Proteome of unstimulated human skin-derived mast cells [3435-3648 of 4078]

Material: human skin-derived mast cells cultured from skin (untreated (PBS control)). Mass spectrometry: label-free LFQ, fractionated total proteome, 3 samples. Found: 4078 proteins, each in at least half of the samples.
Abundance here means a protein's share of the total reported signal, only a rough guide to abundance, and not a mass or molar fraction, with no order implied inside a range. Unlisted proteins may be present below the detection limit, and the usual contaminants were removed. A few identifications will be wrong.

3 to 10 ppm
  AAMP
  ACAP2
  ACBD5
  ACD
  ACSF3
  AFTPH
  AKAP11
  ALKBH5
  ALS2
  ANO6
  ARAF
  ARHGAP9
  ARID1B
  ARID4A
  ARID4B
  ARMC8
  ASH2L
  ATG9A
  AVL9
  BACE2
  BLOC1S6
  BNIP3L
  BORCS6
  BUD31
  C11orf98
  C18orf32
  C19orf53
  C5orf22
  CCDC71L
  CD48
  CENPH
  CHCHD2/CHCHD2P9
  CHD1
  CHD8
  CHID1
  CHMP5
  CIZ1
  CLPTM1
  CMTR1
  CNTRL
  CSF1
  CTDP1
  DAPK2
  DDX47
  DHCR24
  DHX16
  DHX29
  DLGAP4
  DNPH1
  DTX3L
  DYNLT1
  EIF2D
  ENY2
  EPG5
  ERC2
  EVI2B
  FADD
  FAM114A1
  FBXL2/FBXL20
  FIBP
  FYN
  GAS7
  GLMN
  GLRX5
  GNL1
  GNL3
  GOPC
  GOSR2
  GSTT1
  GTF3C5
  HACD3
  HARS2
  HAUS3
  HECTD3
  IFT27
  INIP
  INTS14
  IRF2BPL
  IRF5
  ISY1
  ITGAM
  LANCL2
  LPP
  LRCH4
  MAD1L1
  MAP2K4
  MAP4K4
  MARCKS
  MBP
  MCUR1
  MEMO1
  METTL26
  MICAL3
  MICOS13
  MOCS2
  MPHOSPH10
  MRPL10
  MRPL37
  MRPL49
  MRPL53
  MRPL58
  MRPL9
  MRPS25
  MRPS28
  MRPS7
  MRTFA
  MS4A2
  MT1X/MT1G/MT2A/…
  MTIF3
  MTM1
  MYO18A
  MZT2B/MZT2A
  NAPB
  NCAPH2
  NCOA1
  NCOA2
  NELFA
  NFKBIB
  NOL6
  NSD3
  NSMCE2
  NUBP1
  NUDT1
  NUDT18
  OSBPL11
  OTUD4
  PAIP1
  PBX1
  PEX14
  PHACTR2
  PHF3
  PHF8
  PHIP
  PIP4P2
  PLCB3
  PNPLA6
  POLA1
  POLR1F
  POLR2D
  PON2
  PPP2R1B
  PPTC7
  PRAF2
  PRKAR1B
  PRPF38A
  PSME4
  PUS1
  QRICH1
  R3HDM1
  RAB11FIP1
  RAB33B
  RABGAP1
  RAI1
  RALA
  RANBP10
  RAP1GAP2
  RAPGEF6
  RBL1
  RBMXL1
  RHOT1
  RNF113A
  RPIA
  RRN3/RRN3P2
  SAR1B
  SCFD2
  SCRN3
  SDR39U1
  SEPHS2
  SETD3
  SIGLEC9
  SIPA1
  SLU7
  SMC6
  SMPDL3A
  SNX27
  SORBS1
  SP100
  SPIN1
  SRGAP1
  SRR
  STK11IP
  SUZ12
  SYNJ1
  SYNJ2
  SZRD1
  TAX1BP3
  TBC1D17
  TBC1D23
  TFDP2
  TGM2
  THNSL1
  THOC6
  TJP2
  TM9SF2
  TMED8
  TMEM230
  TMEM87A
  TNFAIP3
  TNPO3
  TRAPPC10
  TUBGCP3
  UBE4B
  UGT2B10
  UQCRH
  USP11
  UTP20
  VIRMA
  WDFY3
  WDR12
  YES1
  YIPF6
  YJU2
  ZNF787
  ZRANB2